RHTO_03963 (Xylose reductase) in Rhodotorula toruloides [M7X8C7]

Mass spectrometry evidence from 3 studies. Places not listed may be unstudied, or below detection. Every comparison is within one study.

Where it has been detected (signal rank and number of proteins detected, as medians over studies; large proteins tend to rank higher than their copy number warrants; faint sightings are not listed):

  cultured cells	rank 160 of 2800 (3 studies, 3 to 220)

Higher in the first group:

  Rhodotorula toruloides CBS 14 cells grown in batch bioreactor cultures under nitrogen limitation; xylose vs glucose as sole carbon source: 5.5-fold (n=3)
  Rhodotorula toruloides CCT 7815 cells grown in batch bioreactors in chemically defined mineral medium; xylose vs glucose as carbon source, exponential phase: 12-fold (n=2)

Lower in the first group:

  Rhodotorula toruloides cells grown on xylose in batch bioreactors; 120 h stationary phase vs 48 h exponential phase: 2.2-fold (n=3)
  Rhodotorula toruloides cells grown on xylose in batch bioreactors; 168 h late stationary phase vs 48 h exponential phase: 2.5-fold (n=3)